**Spermidine synthase (SRM) in Sus scrofa [A0A480SJI2]**

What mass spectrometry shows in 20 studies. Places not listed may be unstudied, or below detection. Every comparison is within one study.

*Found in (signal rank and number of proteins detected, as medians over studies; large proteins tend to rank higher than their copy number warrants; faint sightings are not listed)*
- pancreas: no. 16 of 6500 (2 studies, 15 to 16)
- liver: no. 320 of 5600 (1 study)
- pituitary gland: no. 630 of 6400 (1 study)
- pancreatic ductal organoids: no. 1100 of 8300 (1 study)
- IPEC-J2 cells (Sus scrofa with Salmonella enterica): no. 630 of 2100 (1 study)
- IPEC-J2 cells: no. 740 of 2000 (1 study)
- distal colon: no. 930 of 3200 (1 study)
- cerebral cortex: no. 1300 of 4600 (1 study)
- oocytes: no. 860 of 1700 (1 study)
- airway leukocytes: no. 1100 of 2400 (1 study)
- caudate nucleus: no. 1700 of 5100 (1 study)
- lung: no. 1300 of 2800 (2 studies, 640 to 2000)
- lung: no. 1700 of 4200 (2 studies, 1400 to 2100)
- granulosa cells: no. 1800 of 4300 (1 study)
- fermented sausage (Sus scrofa with Lactococcus lactis): no. 1200 of 1900 (1 study)
- duodenum: no. 1700 of 3500 (1 study)
- longissimus dorsi muscle: no. 2100 of 5100 (1 study)
- peripheral blood mononuclear cells: no. 1600 of 2800 (1 study)
- cecum: no. 1800 of 3500 (1 study)
- skeletal muscle: no. 1800 of 3000 (1 study)
- anterior pituitary cells: no. 2800 of 6400 (1 study)
- left ventricle: no. 2500 of 5000 (1 study)
- right ventricle: no. 2500 of 5000 (1 study)
- proximal colon: no. 2200 of 3500 (1 study)
- right atrium: no. 3100 of 5200 (1 study)
- left atrium: no. 3100 of 5200 (1 study)

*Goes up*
- skeletal muscle (tibialis cranialis) of 3.5-month-old pigs; Duchenne muscular dystrophy model (DMD exon 52 deletion) vs wild type: 3.2-fold (n=3)

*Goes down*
- longissimus dorsi muscle of large-body Lijiang pigs; 6 months vs 0 months old, large-body Lijiang pigs: 2.3-fold (n=3)
- longissimus dorsi muscle of small-body Lijiang pigs; 6 months vs 0 months old, small-body Lijiang pigs: 1.9-fold (n=3)